Protein composition of spleen from NSG mice (rows 1–253 of 6579)

Spleens were taken from NSG mice, a strain with no T cells, B cells or NK cells. The mice had been treated with vehicle, wild-type L-asparaginase or the Q59L variant over eight days, and all conditions are pooled here. Asparaginase depletes blood asparagine, and the wild-type enzyme also depletes glutamine.

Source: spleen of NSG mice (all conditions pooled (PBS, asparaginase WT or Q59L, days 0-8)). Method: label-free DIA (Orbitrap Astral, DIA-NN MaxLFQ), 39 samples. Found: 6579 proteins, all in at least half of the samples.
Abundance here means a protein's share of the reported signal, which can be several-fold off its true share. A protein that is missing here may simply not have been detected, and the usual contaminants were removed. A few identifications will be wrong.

Rank,Gene name,Accession,Description,Abundance (ppm)
1,Hbb-bs,A8DUK4,Beta-globin,71000
2,Hba,P01942,Hemoglobin subunit alpha,55000
3,Actb/Actg1,P60710,"Actin, cytoplasmic 1",30000
4,Eef1a1,P10126,Elongation factor 1-alpha 1,9200
5,Lcp1,Q61233,Plastin-2,6000
6,Gapdh,P16858,Glyceraldehyde-3-phosphate dehydrogenase,5800
7,Tubb4b,P68372,Tubulin beta-4B chain,5100
8,Tuba4a,P68368,Tubulin alpha-4A chain,4800
9,Hsp90ab1,P11499,Heat shock protein HSP 90-beta,4700
10,Ca2,P00920,Carbonic anhydrase 2,4500
11,Tuba1a,P68369,Tubulin alpha-1A chain,3900
12,Hspa5,P20029,Endoplasmic reticulum chaperone BiP,3900
13,Slc25a5,P51881,ADP/ATP translocase 2,3700
14,Prdx1,P35700,Peroxiredoxin-1,3500
15,Pfn1,P62962,Profilin-1,3300
16,Actg2,P63268,"Actin, gamma-enteric smooth muscle",3300
17,Pdia3,P27773,Protein disulfide-isomerase A3,3300
18,Ldha,P06151,L-lactate dehydrogenase A chain,3200
19,Flna,Q8BTM8,Filamin-A,3100
20,Alb,P07724,Albumin,3000
21,Ywhaz,P63101,14-3-3 protein zeta/delta,2900
22,Rpl14,Q9CR57,Large ribosomal subunit protein eL14,2800
23,Hspa8,P63017,Heat shock cognate 71 kDa protein,2800
24,Anxa5,P48036,Annexin A5,2800
25,Serpina1b,P22599,Alpha-1-antitrypsin 1-2,2800
26,Ppia,P17742,Peptidyl-prolyl cis-trans isomerase A,2800
27,Rps3,P62908,Small ribosomal subunit protein uS3,2700
28,Mdh1,P14152,"Malate dehydrogenase, cytoplasmic",2600
29,Eef2,P58252,Elongation factor 2,2600
30,Anxa6,P14824,Annexin A6,2600
31,Rps16,P14131,Small ribosomal subunit protein uS9,2500
32,Prdx2,Q61171,Peroxiredoxin-2,2500
33,Tagln,P37804,Transgelin,2400
34,Nme1,P15532,Nucleoside diphosphate kinase A,2400
35,H1-4,P43274,Histone H1.4,2300
36,Eif4a1,P60843,Eukaryotic initiation factor 4A-I,2300
37,Tubb5,P99024,Tubulin beta-5 chain,2300
38,Cfl1,P18760,Cofilin-1,2300
39,Ctsb,P10605,Cathepsin B,2200
40,Hnrnpa3,Q8BG05,Heterogeneous nuclear ribonucleoprotein A3,2200
41,Rpl6,P47911,Large ribosomal subunit protein eL6,2100
42,S100a9,P31725,Protein S100-A9,2100
43,Prdx4,O08807,Peroxiredoxin-4,2100
44,Rpl17,Q9CPR4,Large ribosomal subunit protein uL22,2100
45,Hnrnpa2b1,O88569,Heterogeneous nuclear ribonucleoproteins A2/B1,2100
46,H4c1,P62806,Histone H4,2000
47,Tln1,P26039,Talin-1,2000
48,Arf5,P84084,ADP-ribosylation factor 5,2000
49,Vim,P20152,Vimentin,2000
50,Aldoa,P05064,Fructose-bisphosphate aldolase A,2000
51,Rps18,P62270,Small ribosomal subunit protein uS13,2000
52,Kdm2b,Q6P1G2,Lysine-specific demethylase 2B,1900
53,Actn1,Q7TPR4,Alpha-actinin-1,1900
54,Rpl18,P35980,Large ribosomal subunit protein eL18,1900
55,Rps10,P63325,Small ribosomal subunit protein eS10,1900
56,Rps9,Q6ZWN5,Small ribosomal subunit protein uS4,1900
57,Rpl13a,P19253,Large ribosomal subunit protein uL13,1900
58,Rpl27a,P14115,Large ribosomal subunit protein uL15,1900
59,Rpl7a,P12970,Large ribosomal subunit protein eL8,1900
60,Hnrnpk,P61979,Heterogeneous nuclear ribonucleoprotein K,1800
61,Pgk1,P09411,Phosphoglycerate kinase 1,1800
62,Myh9,Q8VDD5,Myosin-9,1800
63,Taldo1,Q93092,Transaldolase,1800
64,Rps25,P62852,Small ribosomal subunit protein eS25,1800
65,Rpl15,Q9CZM2,Large ribosomal subunit protein eL15,1800
66,Rps3a,P97351,Small ribosomal subunit protein eS1,1800
67,Msn,P26041,Moesin,1700
68,Arpc4,P59999,Actin-related protein 2/3 complex subunit 4,1700
69,Rack1,P68040,Small ribosomal subunit protein RACK1,1700
70,Rpl22,P67984,Large ribosomal subunit protein eL22,1700
71,Rpl13,P47963,Large ribosomal subunit protein eL13,1700
72,Eno1,P17182,Alpha-enolase,1700
73,Ca1,P13634,Carbonic anhydrase 1,1700
74,Rps2,P25444,Small ribosomal subunit protein uS5,1700
75,Atp5f1a,Q03265,"ATP synthase F(1) complex subunit alpha, mitochondrial",1600
76,Acta1,P68134,"Actin, alpha skeletal muscle",1600
77,Calr,P14211,Calreticulin,1600
78,Rpl4,Q9D8E6,Large ribosomal subunit protein uL4,1500
79,Serpina3k,P07759,Serine protease inhibitor A3K,1500
80,Tagln2,Q9WVA4,Transgelin-2,1500
81,Actr2,P61161,Actin-related protein 2,1500
82,Myh11,O08638,Myosin-11,1500
83,Mdh2,P08249,"Malate dehydrogenase, mitochondrial",1500
84,Rps23,P62267,Small ribosomal subunit protein uS12,1500
85,Ctsd,P18242,Cathepsin D,1500
86,Gnb1,P62874,Guanine nucleotide-binding protein G(I)/G(S)/G(T) subunit beta-1,1400
87,Rpl23a,P62751,Large ribosomal subunit protein uL23,1400
88,Pkm,P52480,Pyruvate kinase PKM,1400
89,Rpl7,P14148,Large ribosomal subunit protein uL30,1400
90,Rps15a,P62245,Small ribosomal subunit protein uS8,1400
91,Ncl,P09405,Nucleolin,1400
92,Cotl1,Q9CQI6,Coactosin-like protein,1400
93,Slc25a4,P48962,ADP/ATP translocase 1,1400
94,Ran,P62827,GTP-binding nuclear protein Ran,1400
95,Thbs1,P35441,Thrombospondin-1,1400
96,Rps14,P62264,Small ribosomal subunit protein uS11,1400
97,Atp5f1b,P56480,"ATP synthase F(1) complex catalytic subunit beta, mitochondrial",1400
98,Ywhae,P62259,14-3-3 protein epsilon,1300
99,Aldh2,P47738,"Aldehyde dehydrogenase, mitochondrial",1300
100,Slc4a1,P04919,Band 3 anion transport protein,1300
101,Chil3,O35744,Chitinase-like protein 3,1300
102,Hsp90b1,P08113,Endoplasmin,1300
103,Mtco2,P00405,Cytochrome c oxidase subunit 2,1300
104,Blvrb,Q923D2,Flavin reductase (NADPH),1300
105,Hnrnpa1,P49312,Heterogeneous nuclear ribonucleoprotein A1,1300
106,Rps27a,P62983,Ubiquitin-ribosomal protein eS31 fusion protein,1300
107,Cndp2,Q9D1A2,Cytosolic non-specific dipeptidase,1300
108,Rps13,P62301,Small ribosomal subunit protein uS15,1200
109,Sod1,P08228,Superoxide dismutase [Cu-Zn],1200
110,Tpi1,P17751,Triosephosphate isomerase,1200
111,Rplp0,P14869,Large ribosomal subunit protein uL10,1200
112,Rpl8,P62918,Large ribosomal subunit protein uL2,1200
113,Ywhab,Q9CQV8,14-3-3 protein beta/alpha,1200
114,Wdr1,O88342,WD repeat-containing protein 1,1200
115,Gdi2,Q61598,Rab GDP dissociation inhibitor beta,1200
116,Rps28,P62858,Small ribosomal subunit protein eS28,1200
117,Actn4,P57780,Alpha-actinin-4,1200
118,Ywhag,P61982,14-3-3 protein gamma,1200
119,Rpl28,P41105,Large ribosomal subunit protein eL28,1200
120,Rps4x,P62702,Small ribosomal subunit protein eS4,1200
121,Gstm1,P10649,Glutathione S-transferase Mu 1,1200
122,Rps12,P63323,Small ribosomal subunit protein eS12,1200
123,Rps6,P62754,Small ribosomal subunit protein eS6,1200
124,Rpl36,P47964,Large ribosomal subunit protein eL36,1100
125,Prdx5,P99029,"Peroxiredoxin-5, mitochondrial",1100
126,Arhgdia,Q99PT1,Rho GDP-dissociation inhibitor 1,1100
127,Cltc,Q68FD5,Clathrin heavy chain 1,1100
128,Tpt1,P63028,Translationally-controlled tumor protein,1100
129,Rps8,P62242,Small ribosomal subunit protein eS8,1100
130,Rab1a,P62821,Ras-related protein Rab-1A,1100
131,Serpinb6,Q60854,Serpin B6,1100
132,Rpl26,P61255,Large ribosomal subunit protein uL24,1100
133,Hpx,Q91X72,Hemopexin,1100
134,Npm1,Q61937,Nucleophosmin,1000
135,Serpina1a/Serpina1c,P07758,Alpha-1-antitrypsin 1-1,1000
136,Rpl10a,P53026,Large ribosomal subunit protein uL1,1000
137,Vcl,Q64727,Vinculin,1000
138,Rpl21,O09167,Large ribosomal subunit protein eL21,1000
139,Psma7,Q9Z2U0,Proteasome subunit alpha type-7,1000
140,Tkt,P40142,Transketolase,1000
141,P4hb,P09103,Protein disulfide-isomerase,1000
142,Slc25a3,Q8VEM8,Solute carrier family 25 member 3,990
143,Hsp90aa1,P07901,Heat shock protein HSP 90-alpha,990
144,Naga,Q9QWR8,Alpha-N-acetylgalactosaminidase,980
145,Pcbp1,P60335,Poly(rC)-binding protein 1,980
146,Hmgb1,P63158,High mobility group protein B1,970
147,Rpl35,Q6ZWV7,Large ribosomal subunit protein uL29,970
148,Gpx1,P11352,Glutathione peroxidase 1,970
149,Ptma,P26350,Prothymosin alpha,960
150,Actr3,Q99JY9,Actin-related protein 3,960
151,Fga,E9PV24,Fibrinogen alpha chain,960
152,Blvra,Q9CY64,Biliverdin reductase A,950
153,Hnrnpm,Q9D0E1,Heterogeneous nuclear ribonucleoprotein M,950
154,Anxa2,P07356,Annexin A2,950
155,Rpl5,P47962,Large ribosomal subunit protein uL18,950
156,Cs,Q9CZU6,"Citrate synthase, mitochondrial",940
157,Hspe1,Q64433,"10 kDa heat shock protein, mitochondrial",940
158,Arpc2,Q9CVB6,Actin-related protein 2/3 complex subunit 2,940
159,Apoa1,Q00623,Apolipoprotein A-I,930
160,Rpl12,P35979,Large ribosomal subunit protein uL11,930
161,Rab35,Q6PHN9,Ras-related protein Rab-35,930
162,Clic1,Q9Z1Q5,Chloride intracellular channel protein 1,920
163,Fgb,Q8K0E8,Fibrinogen beta chain,920
164,Pld4,Q8BG07,5'-3' exonuclease PLD4,920
165,Rpsa,P14206,Small ribosomal subunit protein uS2,920
166,Rps7,P62082,Small ribosomal subunit protein eS7,910
167,Hnrnpd,Q60668,Heterogeneous nuclear ribonucleoprotein D0,910
168,Rps19,Q9CZX8,Small ribosomal subunit protein eS19,910
169,Ube2v2,Q9D2M8,Ubiquitin-conjugating enzyme E2 variant 2,900
170,Myl6,Q60605,Myosin light polypeptide 6,900
171,Ywhah,P68510,14-3-3 protein eta,900
172,Rpl9,P51410,Large ribosomal subunit protein uL6,890
173,Rpl27,P61358,Large ribosomal subunit protein eL27,890
174,Cap1,P40124,Adenylyl cyclase-associated protein 1,890
175,Prdx6,O08709,Peroxiredoxin-6,880
176,Gsn,P13020,Gelsolin,870
177,Cdc42,P60766,Cell division control protein 42 homolog,870
178,Snrpd3,P62320,Small nuclear ribonucleoprotein Sm D3,860
179,Anxa1,P10107,Annexin A1,840
180,Cald1,E9QA15,Caldesmon 1,840
181,Pgls,Q9CQ60,6-phosphogluconolactonase,840
182,Dstn,Q9R0P5,Destrin,820
183,Uba1,Q02053,Ubiquitin-like modifier-activating enzyme 1,820
184,Hnrnpl,Q8R081,Heterogeneous nuclear ribonucleoprotein L,820
185,Cct2,P80314,T-complex protein 1 subunit beta,820
186,Rpl24,Q8BP67,Large ribosomal subunit protein eL24,820
187,Hnrnpu,Q8VEK3,Heterogeneous nuclear ribonucleoprotein U,810
188,Cox4i1,P19783,"Cytochrome c oxidase subunit 4 isoform 1, mitochondrial",810
189,Fgg,Q8VCM7,Fibrinogen gamma chain,810
190,A4gnt,Q14BT6,"Alpha-1,4-N-acetylglucosaminyltransferase",800
191,Akr1a1,Q9JII6,Aldo-keto reductase family 1 member A1,790
192,Capza2,P47754,F-actin-capping protein subunit alpha-2,780
193,Pa2g4,P50580,Proliferation-associated protein 2G4,780
194,C4b,P01029,Complement C4-B,770
195,Gpi,P06745,Glucose-6-phosphate isomerase,760
196,Hnrnpc,Q9Z204,Heterogeneous nuclear ribonucleoproteins C1/C2,760
197,Txn,P10639,Thioredoxin,750
198,Pgd,Q9DCD0,"6-phosphogluconate dehydrogenase, decarboxylating",750
199,Vcam1,P29533,Vascular cell adhesion protein 1,750
200,Hmox1,P14901,Heme oxygenase 1,740
201,Ppib,P24369,Peptidyl-prolyl cis-trans isomerase B,740
202,Coro1a,O89053,Coronin-1A,740
203,Pnp,P23492,Purine nucleoside phosphorylase,740
204,Idh1,O88844,Isocitrate dehydrogenase [NADP] cytoplasmic,730
205,Sri,Q6P069,Sorcin,730
206,H1-2,P15864,Histone H1.2,730
207,Etfa,Q99LC5,"Electron transfer flavoprotein subunit alpha, mitochondrial",730
208,Capzb,P47757,F-actin-capping protein subunit beta,720
209,Ilk,O55222,Scaffold protein ILK,720
210,Rpl3,P27659,Large ribosomal subunit protein uL3,720
211,Arpc5,Q9CPW4,Actin-related protein 2/3 complex subunit 5,710
212,H2bc18,Q64525,Histone H2B type 2-B,700
213,Anp32b,Q9EST5,Acidic leucine-rich nuclear phosphoprotein 32 family member B,700
214,Hspd1,P63038,"60 kDa heat shock protein, mitochondrial",690
215,Fau,P62862,Ubiquitin-like FUBI-ribosomal protein eS30 fusion protein,690
216,Arpc1b,Q9WV32,Actin-related protein 2/3 complex subunit 1B,680
217,Canx,P35564,Calnexin,680
218,Set,Q9EQU5,Protein SET,680
219,Lman2,Q9DBH5,Vesicular integral-membrane protein VIP36,680
220,Txnl1,Q8CDN6,Thioredoxin-like protein 1,670
221,Anp32a,O35381,Acidic leucine-rich nuclear phosphoprotein 32 family member A,670
222,Rpl35a,O55142,Large ribosomal subunit protein eL33,670
223,Rpl10,Q6ZWV3,Large ribosomal subunit protein uL16,660
224,Eef1g,Q9D8N0,Elongation factor 1-gamma,660
225,Ppp2r1a,Q76MZ3,Serine/threonine-protein phosphatase 2A 65 kDa regulatory subunit A alpha isoform,660
226,Stip1,Q60864,Stress-induced-phosphoprotein 1,660
227,Cpox,P36552,"Oxygen-dependent coproporphyrinogen-III oxidase, mitochondrial",660
228,Fermt3,Q8K1B8,Fermitin family homolog 3,650
229,Iqgap1,Q9JKF1,Ras GTPase-activating-like protein IQGAP1,650
230,Hnrnpf,Q9Z2X1,Heterogeneous nuclear ribonucleoprotein F,650
231,Cct6a,P80317,T-complex protein 1 subunit zeta,640
232,Pzp,Q61838,Pregnancy zone protein,640
233,Vdac2,Q60930,Non-selective voltage-gated ion channel VDAC2,640
234,Arpc3,Q9JM76,Actin-related protein 2/3 complex subunit 3,640
235,Ptms,Q9D0J8,Parathymosin,630
236,Ahcy,P50247,Adenosylhomocysteinase,630
237,Pcbp2,Q61990,Poly(rC)-binding protein 2,630
238,Atp5po,Q9DB20,"ATP synthase peripheral stalk subunit OSCP, mitochondrial",630
239,Rpl38,Q9JJI8,Large ribosomal subunit protein eL38,620
240,Pld3,O35405,5'-3' exonuclease PLD3,620
241,Rab11b,P46638,Ras-related protein Rab-11B,620
242,Plbd1,Q8VCI0,Phospholipase B-like 1,620
243,Ckb,Q04447,Creatine kinase B-type,620
244,Tmsb4x,P20065,Thymosin beta-4,620
245,Cct3,P80318,T-complex protein 1 subunit gamma,610
246,Atp6v0c,P63082,V-type proton ATPase 16 kDa proteolipid subunit c,610
247,Atp1a1,Q8VDN2,Sodium/potassium-transporting ATPase subunit alpha-1,610
248,Glud1,P26443,"Glutamate dehydrogenase 1, mitochondrial",600
249,Mpo,P11247,Myeloperoxidase,600
250,Csrp1,P97315,Cysteine and glycine-rich protein 1,600
251,Ddx39b,Q9Z1N5,Spliceosome RNA helicase Ddx39b,600
252,Vat1,Q62465,Synaptic vesicle membrane protein VAT-1 homolog,600
253,Cyb5r3,Q9DCN2,NADH-cytochrome b5 reductase 3,600

Haemoglobin chains dominate, which reflects the blood-filled red pulp. Because lymphocytes are missing in this strain, a spleen proteome is weighted toward red cells and myeloid cells; the neutrophil protein S100-A9 and the leukocyte actin-bundler plastin-2 are among the top entries. Ribosomal proteins and translation factors are also prominent.